Glycine max LOX1.1, Seed linoleate 13S-lipoxygenase-1

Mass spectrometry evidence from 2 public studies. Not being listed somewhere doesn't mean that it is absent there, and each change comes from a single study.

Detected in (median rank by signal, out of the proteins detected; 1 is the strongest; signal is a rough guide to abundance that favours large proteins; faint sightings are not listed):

- tofu  no. 9 of 1300 (1 study)
- miso (microbial community with Glycine max)  no. 19 of 1200 (1 study)
- tempeh (microbial community with Glycine max)  no. 21 of 1100 (1 study)
- soy milk  no. 49 of 160 (1 study)